**At3g21400 – Dynein beta chain, ciliary protein in Arabidopsis thaliana [Q9LIF6]**

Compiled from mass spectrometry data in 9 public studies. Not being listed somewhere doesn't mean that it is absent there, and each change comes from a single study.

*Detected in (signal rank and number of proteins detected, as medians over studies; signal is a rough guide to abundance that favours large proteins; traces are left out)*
- mature pollen [no. 1200 of 3700 (1 study)]
- seed [no. 2000 of 7800 (1 study)]
- dry seed [no. 1800 of 2800 (1 study)]
- seedling [no. 2800 of 5800 (3 studies, 2400 to 3800)]
- root [no. 3700 of 7800 (2 studies, 2100 to 5200)]

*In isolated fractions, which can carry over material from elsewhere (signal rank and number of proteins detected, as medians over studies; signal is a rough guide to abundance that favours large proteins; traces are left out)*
- seed, polysomes [no. 910 of 5300 (1 study)]
- seed, monosomes [no. 1400 of 6300 (1 study)]

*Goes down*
- seeds of Arabidopsis thaliana accession Cvi-0 | imbibed (48 h) vs after-ripened seeds, monosomal fraction | 1.9x (n=3)
- seeds of Arabidopsis thaliana accession Cvi-0 vs seeds of Arabidopsis thaliana accession Col-0 | Cvi-0 vs Col-0, imbibed seeds, monosomal fraction | 3x (n=3)